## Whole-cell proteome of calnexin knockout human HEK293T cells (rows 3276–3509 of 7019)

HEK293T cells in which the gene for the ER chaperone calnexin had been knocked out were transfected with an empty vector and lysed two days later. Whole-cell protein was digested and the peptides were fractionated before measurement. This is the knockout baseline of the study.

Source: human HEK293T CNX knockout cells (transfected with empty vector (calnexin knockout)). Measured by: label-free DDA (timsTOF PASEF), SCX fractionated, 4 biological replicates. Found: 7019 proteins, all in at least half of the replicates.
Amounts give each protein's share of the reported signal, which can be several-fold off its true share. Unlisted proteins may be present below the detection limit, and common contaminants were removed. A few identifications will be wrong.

  Muskelin (MKLN1): 48 ppm
  Rho-associated protein kinase 1 (ROCK1): 48 ppm
  Glycerol-3-phosphate dehydrogenase, mitochondrial (GPD2): 48 ppm
  Golgin subfamily A member 3 (GOLGA3): 48 ppm
  Histone-lysine N-methyltransferase 2B (KMT2B): 48 ppm
  Male-enhanced antigen 1 (MEA1): 48 ppm
  Rho GTPase-activating protein 5 (ARHGAP5): 48 ppm
  WD repeat domain phosphoinositide-interacting protein 3 (WDR45B): 48 ppm
  CTTNBP2 N-terminal-like protein (CTTNBP2NL): 48 ppm
  Phosphoribosyltransferase domain-containing protein 1 (PRTFDC1): 48 ppm
  Ras-related protein Ral-A (RALA): 47 ppm
  Myosin light chain 6B (MYL6B): 47 ppm
  NADH-cytochrome b5 reductase 1 (CYB5R1): 47 ppm
  Lipolysis-stimulated lipoprotein receptor (LSR): 47 ppm
  Integrator complex subunit 15 (INTS15): 47 ppm
  ELKS/Rab6-interacting/CAST family member 1 (ERC1): 47 ppm
  Ankyrin repeat and SOCS box protein 6 (ASB6): 47 ppm
  Ubiquitin-fold modifier-conjugating enzyme 1 (UFC1): 47 ppm, detected in 2 of 4
  Cyclin-dependent kinase 13 (CDK13): 47 ppm
  Dimethyladenosine transferase 2, mitochondrial (TFB2M): 47 ppm
  DNA-directed RNA polymerase III subunit RPC10 (POLR3K): 47 ppm
  Nuclear transcription factor Y subunit gamma (NFYC): 47 ppm
  Ragulator complex protein LAMTOR3 (LAMTOR3): 47 ppm
  MTOR-associated protein MEAK7 (MEAK7): 47 ppm
  4'-phosphopantetheine phosphatase (PANK4): 47 ppm
  Cyclin-H (CCNH): 47 ppm
  Ribonuclease P protein subunit p38 (RPP38): 47 ppm
  Superkiller complex protein 3 (SKIC3): 47 ppm
  Guanine nucleotide-binding protein subunit beta-like protein 1 (GNB1L): 47 ppm
  Vacuolar protein sorting-associated protein 37C (VPS37C): 47 ppm
  CCR4-NOT transcription complex subunit 9 (CNOT9): 47 ppm
  Protein PML (PML): 47 ppm
  Death domain-associated protein 6 (DAXX): 47 ppm
  LEM domain-containing protein 2 (LEMD2): 47 ppm
  Mitochondrial 10-formyltetrahydrofolate dehydrogenase (ALDH1L2): 47 ppm
  RAC-alpha serine/threonine-protein kinase (AKT1): 47 ppm
  Dual specificity protein phosphatase 9 (DUSP9): 47 ppm
  Mesoderm induction early response protein 1 (MIER1): 47 ppm
  Thioredoxin-related transmembrane protein 2 (TMX2): 47 ppm
  M-phase phosphoprotein 8 (MPHOSPH8): 47 ppm
  Regulator of nonsense transcripts 2 (UPF2): 47 ppm
  Lysine-rich nucleolar protein 1 (KNOP1): 47 ppm
  V-type proton ATPase 116 kDa subunit a 1 (ATP6V0A1): 47 ppm
  G-protein coupled receptor-associated protein LMBRD2 (LMBRD2): 47 ppm
  Vacuolar protein sorting-associated protein 18 homolog (VPS18): 47 ppm
  DNA-directed RNA polymerase III subunit RPC4 (POLR3D): 47 ppm
  Dynein light chain Tctex-type 3 (DYNLT3): 47 ppm
  Ankyrin-1 (ANK1): 47 ppm
  L-2-hydroxyglutarate dehydrogenase, mitochondrial (L2HGDH): 47 ppm
  Zinc-regulated GTPase metalloprotein activator 1A (ZNG1A/ZNG1B/ZNG1E/…): 47 ppm
  Cytochrome c oxidase assembly protein COX11, mitochondrial (COX11): 47 ppm
  Phosphatidate cytidylyltransferase 2 (CDS2): 47 ppm
  Glutathione S-transferase LANCL1 (LANCL1): 46 ppm
  Zinc finger protein 330 (ZNF330): 46 ppm
  GPN-loop GTPase 2 (GPN2): 46 ppm
  Replication termination factor 2 (RTF2): 46 ppm
  Lanosterol synthase (LSS): 46 ppm
  Sideroflexin-4 (SFXN4): 46 ppm
  Nucleolar and coiled-body phosphoprotein 1 (NOLC1): 46 ppm
  Large ribosomal subunit protein uL22m (MRPL22): 46 ppm
  TATA element modulatory factor (TMF1): 46 ppm
  Probable ATP-dependent RNA helicase DDX10 (DDX10): 46 ppm
  Chloride channel CLIC-like protein 1 (CLCC1): 46 ppm
  A-kinase anchor protein 8 (AKAP8): 46 ppm
  Nucleosome-remodeling factor subunit BPTF (BPTF): 46 ppm
  Fatty acyl-CoA reductase 1 (FAR1): 46 ppm
  WD repeat-containing protein 11 (WDR11): 46 ppm
  3-oxoacyl-[acyl-carrier-protein] synthase, mitochondrial (OXSM): 46 ppm
  N-acetylglucosamine-6-sulfatase (GNS): 46 ppm
  Cyclin-dependent kinases regulatory subunit 2 (CKS2): 46 ppm
  Melatonin-related receptor (GPR50): 46 ppm
  Putative heat shock protein HSP 90-beta-3 (HSP90AB3P): 46 ppm, detected in 3 of 4
  ELMO domain-containing protein 2 (ELMOD2): 46 ppm
  2-oxoadipate dehydrogenase complex component E1 (DHTKD1): 46 ppm
  Nonsense-mediated mRNA decay factor SMG8 (SMG8): 46 ppm
  Protein DENND6A (DENND6A): 46 ppm
  V-type proton ATPase subunit d 1 (ATP6V0D1): 46 ppm
  GTP:AMP phosphotransferase AK3, mitochondrial (AK3): 46 ppm
  Nucleolar GTP-binding protein 2 (GNL2): 46 ppm
  Protein deacetylase HDAC6 (HDAC6): 46 ppm
  Conserved oligomeric Golgi complex subunit 8 (COG8): 46 ppm
  Syntaxin-8 (STX8): 46 ppm
  Ankyrin repeat domain-containing protein 13A (ANKRD13A): 46 ppm
  Zinc finger and SCAN domain-containing protein 30 (ZSCAN30): 46 ppm, detected in 3 of 4
  Transformation/transcription domain-associated protein (TRRAP): 46 ppm
  Electron transfer flavoprotein-ubiquinone oxidoreductase, mitochondrial (ETFDH): 46 ppm
  FAST kinase domain-containing protein 5, mitochondrial (FASTKD5): 46 ppm
  Forkhead box protein P1 (FOXP1): 46 ppm
  Protein disulfide isomerase CRELD2 (CRELD2): 46 ppm
  Exocyst complex component 4 (EXOC4): 46 ppm
  Tropomyosin alpha-1 chain (TPM1): 46 ppm
  Protein PRRC2B (PRRC2B): 46 ppm
  Nucleotide triphosphate diphosphatase NUDT15 (NUDT15): 46 ppm
  Procollagen-lysine,2-oxoglutarate 5-dioxygenase 2 (PLOD2): 46 ppm
  Sex comb on midleg-like protein 2 (SCML2): 46 ppm
  UDP-N-acetylglucosamine transferase subunit ALG13 (ALG13): 46 ppm
  Nuclear transcription factor Y subunit beta (NFYB): 46 ppm
  Nucleolar protein 16 (NOP16): 46 ppm
  18S rRNA (guanine-N(7))-methyltransferase (BUD23): 46 ppm
  Oxysterol-binding protein-related protein 3 (OSBPL3): 46 ppm
  G-protein coupled receptor-associated sorting protein 2 (GPRASP2): 46 ppm
  E3 ubiquitin-protein ligase ARIH1 (ARIH1): 45 ppm
  Uncharacterized protein KIAA1671 (KIAA1671): 45 ppm
  CREB-regulated transcription coactivator 1 (CRTC1): 45 ppm
  Intraflagellar transport protein 172 homolog (IFT172): 45 ppm
  Pyruvate carboxylase, mitochondrial (PC): 45 ppm
  MYND-type zinc finger-containing chromatin reader ZMYND8 (ZMYND8): 45 ppm
  Spermatogenesis-defective protein 39 homolog (VIPAS39): 45 ppm
  ATP-dependent RNA helicase DDX55 (DDX55): 45 ppm
  UDP-N-acetylhexosamine pyrophosphorylase-like protein 1 (UAP1L1): 45 ppm
  Acyl-coenzyme A diphosphatase NUDT19 (NUDT19): 45 ppm
  Protein VAC14 homolog (VAC14): 45 ppm
  Protein furry homolog-like (FRYL): 45 ppm
  Choline/ethanolaminephosphotransferase 1 (CEPT1): 45 ppm
  Mitotic spindle assembly checkpoint protein MAD2A (MAD2L1): 45 ppm
  RNA polymerase-associated protein RTF1 homolog (RTF1): 45 ppm
  Golgi phosphoprotein 3 (GOLPH3): 45 ppm
  UDP-glucose 4-epimerase (GALE): 45 ppm
  Katanin p60 ATPase-containing subunit A1 (KATNA1): 45 ppm
  Spectrin beta chain, non-erythrocytic 2 (SPTBN2): 45 ppm
  NBAS subunit of NRZ tethering complex (NBAS): 45 ppm
  Tripeptidyl-peptidase 1 (TPP1): 45 ppm
  Serine/threonine-protein kinase SMG1 (SMG1): 45 ppm
  Ethanolamine kinase 1 (ETNK1): 45 ppm
  Large ribosomal subunit protein uL18m (MRPL18): 45 ppm, detected in 3 of 4
  Insulin-like growth factor 2 mRNA-binding protein 2 (IGF2BP2): 45 ppm
  Double-strand-break repair protein rad21 homolog (RAD21): 45 ppm
  Origin recognition complex subunit 4 (ORC4): 45 ppm
  Putative divalent cation/proton antiporter TMEM165 (TMEM165): 45 ppm
  Septin-5 (SEPTIN5): 45 ppm
  Oxidized purine nucleoside triphosphate hydrolase (NUDT1): 45 ppm
  E3 ubiquitin-protein ligase LRSAM1 (LRSAM1): 45 ppm
  WD repeat-containing protein 35 (WDR35): 45 ppm
  Pre-mRNA cleavage complex 2 protein Pcf11 (PCF11): 44 ppm
  TP53-binding protein 1 (TP53BP1): 44 ppm
  Acetoacetyl-CoA synthetase (AACS): 44 ppm
  Outer kinetochore KNL1 complex subunit ZWINT (ZWINT): 44 ppm
  Plectin (PLEC): 44 ppm
  Golgin subfamily A member 4 (GOLGA4): 44 ppm
  Liprin-alpha-3 (PPFIA3): 44 ppm
  Epimerase family protein SDR39U1 (SDR39U1): 44 ppm
  Mitochondrial pyruvate carrier 2 (MPC2): 44 ppm
  Switch-associated protein 70 (SWAP70): 44 ppm
  Anaphase-promoting complex subunit 5 (ANAPC5): 44 ppm
  Transcription elongation factor SPT4 (SUPT4H1): 44 ppm
  BSD domain-containing protein 1 (BSDC1): 44 ppm
  BRI3-binding protein (BRI3BP): 44 ppm
  Eukaryotic translation initiation factor 4E transporter (EIF4ENIF1): 44 ppm
  Pre-mRNA-splicing factor 38A (PRPF38A): 44 ppm
  Disco-interacting protein 2 homolog B (DIP2B): 44 ppm
  General transcription and DNA repair factor IIH helicase subunit XPD (ERCC2): 44 ppm
  CREB-regulated transcription coactivator 2 (CRTC2): 44 ppm
  Rab11 family-interacting protein 1 (RAB11FIP1): 44 ppm
  DNA repair protein XRCC4 (XRCC4): 44 ppm
  2,4-dienoyl-CoA reductase [(3E)-enoyl-CoA-producing], mitochondrial (DECR1): 44 ppm
  UPF0235 protein C15orf40 (C15orf40): 44 ppm
  Serine/threonine-protein phosphatase 2A 56 kDa regulatory subunit gamma isoform (PPP2R5C): 44 ppm
  A-kinase anchor protein 10, mitochondrial (AKAP10): 44 ppm
  Ras-associated and pleckstrin homology domains-containing protein 1 (RAPH1): 44 ppm
  Target of rapamycin complex subunit LST8 (MLST8): 44 ppm
  Protein kinase C alpha type (PRKCA): 44 ppm
  Pre-mRNA-splicing factor SYF1 (XAB2): 44 ppm
  Sodium bicarbonate cotransporter 3 (SLC4A7): 44 ppm
  Protein FAM118B (FAM118B): 44 ppm
  Tax1-binding protein 3 (TAX1BP3): 44 ppm
  AT-rich interactive domain-containing protein 3B (ARID3B): 44 ppm
  Tyrosyl-DNA phosphodiesterase 2 (TDP2): 44 ppm
  Cell division cycle protein 16 homolog (CDC16): 44 ppm
  Lys-63-specific deubiquitinase BRCC36 (BRCC3): 44 ppm
  DNA-directed RNA polymerase III subunit RPC2 (POLR3B): 44 ppm
  Choline/ethanolamine transporter FLVCR1 (FLVCR1): 44 ppm
  Vasodilator-stimulated phosphoprotein (VASP): 44 ppm
  Disks large-associated protein 4 (DLGAP4): 44 ppm, detected in 3 of 4
  Coilin (COIL): 44 ppm
  Chromodomain-helicase-DNA-binding protein 1-like (CHD1L): 44 ppm
  RING-box protein 2 (RNF7): 44 ppm
  Protein cereblon (CRBN): 44 ppm
  ATP-dependent DNA helicase DDX31 (DDX31): 44 ppm
  STAGA complex 65 subunit gamma (SUPT7L): 44 ppm
  Talin-2 (TLN2): 44 ppm
  Sodium-dependent neutral amino acid transporter B(0)AT2 (SLC6A15): 44 ppm
  GRIP and coiled-coil domain-containing protein 2 (GCC2): 44 ppm
  MICAL-like protein 1 (MICALL1): 44 ppm
  OTU domain-containing protein 5 (OTUD5): 44 ppm
  Mitochondrial fission factor (MFF): 44 ppm
  Uncharacterized protein C11orf98 (C11orf98): 44 ppm, detected in 3 of 4
  Solute carrier family 35 member E1 (SLC35E1): 44 ppm
  Signal transducer and activator of transcription 5B (STAT5B): 44 ppm
  ESF1 homolog (ESF1): 44 ppm
  Large subunit GTPase 1 homolog (LSG1): 43 ppm
  Protein diaphanous homolog 3 (DIAPH3): 43 ppm
  Fibronectin type-III domain-containing protein 3A (FNDC3A): 43 ppm
  Kelch domain-containing protein 3 (KLHDC3): 43 ppm
  TAF5-like RNA polymerase II p300/CBP-associated factor-associated factor 65 kDa subunit 5L (TAF5L): 43 ppm
  Mediator of RNA polymerase II transcription subunit 22 (MED22): 43 ppm
  E3 ubiquitin-protein ligase MARCHF5 (MARCHF5): 43 ppm
  Diacylglycerol kinase epsilon (DGKE): 43 ppm
  Transmembrane protein 214 (TMEM214): 43 ppm
  Tight junction protein 1 (TJP1): 43 ppm
  Ankycorbin (RAI14): 43 ppm
  Cyclin-K (CCNK): 43 ppm
  Eukaryotic elongation factor 2 kinase (EEF2K): 43 ppm
  Large ribosomal subunit protein bL17m (MRPL17): 43 ppm
  CDP-diacylglycerol--inositol 3-phosphatidyltransferase (CDIPT): 43 ppm
  Coiled-coil domain-containing protein 6 (CCDC6): 43 ppm
  tRNA (guanine-N(7)-)-methyltransferase (METTL1): 43 ppm
  Endonuclease domain-containing 1 protein (ENDOD1): 43 ppm
  Inactive tyrosine-protein kinase 7 (PTK7): 43 ppm
  SRSF protein kinase 2 (SRPK2): 43 ppm
  Peroxisomal targeting signal 1 receptor (PEX5): 43 ppm
  Small ribosomal subunit protein uS12m (MRPS12): 43 ppm
  N-acetyltaurine hydrolase (PTER): 43 ppm
  CWF19-like protein 2 (CWF19L2): 43 ppm
  Cellular tumor antigen p53 (TP53): 43 ppm
  SUZ RNA-binding domain-containing (SZRD1): 43 ppm
  Aminoacylase-1 (ACY1): 43 ppm
  Motile sperm domain-containing protein 2 (MOSPD2): 43 ppm
  Excitatory amino acid transporter 1 (SLC1A3): 43 ppm
  Rabenosyn-5 (RBSN): 43 ppm
  DNA topoisomerase 3-alpha (TOP3A): 43 ppm
  Copper chaperone for superoxide dismutase (CCS): 43 ppm
  Leucine-rich repeat-containing protein 1 (LRRC1): 43 ppm
  Protein DOP1A (DOP1A): 43 ppm
  Magnesium-dependent phosphatase 1 (MDP1): 43 ppm
  Oxaloacetate tautomerase FAHD2A, mitochondrial (FAHD2A): 43 ppm
  Laminin subunit beta-1 (LAMB1): 43 ppm
  Inositol-tetrakisphosphate 1-kinase (ITPK1): 43 ppm
  Lysophosphatidylcholine acyltransferase 2 (LPCAT2): 43 ppm
  NAD-capped RNA hydrolase NUDT12 (NUDT12): 43 ppm
  GPN-loop GTPase 1 (GPN1): 43 ppm
  TBC1 domain family member 10A (TBC1D10A): 43 ppm
  Golgin subfamily A member 5 (GOLGA5): 43 ppm
  GPALPP motifs-containing protein 1 (GPALPP1): 43 ppm
  Trafficking protein particle complex subunit 5 (TRAPPC5): 43 ppm